## Sus scrofa KIAA1217 (KIAA1217) [A0A8X9AEX3]

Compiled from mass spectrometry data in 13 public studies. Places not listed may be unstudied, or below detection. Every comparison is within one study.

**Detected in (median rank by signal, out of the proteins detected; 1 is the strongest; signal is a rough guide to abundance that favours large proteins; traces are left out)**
anterior pituitary cells | rank 360 of 6400 (1 study)
lung | rank 1100 of 4600 (1 study)
lung lower lobe | rank 1200 of 3200 (1 study)
lung upper lobe | rank 1300 of 2900 (1 study)
endometrium | rank 1700 of 5100 (1 study)
pancreatic ductal organoids | rank 2300 of 8300 (1 study)
cerebral cortex | rank 1700 of 4600 (1 study)
lung | rank 1700 of 4200 (2 studies, 1100 to 2400)
ileum | rank 1700 of 3300 (1 study)
pancreas | rank 2500 of 6500 (2 studies, 1700 to 3300)
stomach pylorus | rank 1800 of 3000 (1 study)
kidney | rank 2100 of 3300 (1 study)
caudate nucleus | rank 2600 of 5100 (1 study)
duodenum | rank 2200 of 3500 (1 study)
liver | rank 3000 of 5600 (1 study)

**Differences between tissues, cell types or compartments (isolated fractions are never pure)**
jejunum vs proximal colon [gastrointestinal mucus of adult pig]: 1.3-fold lower (n=3)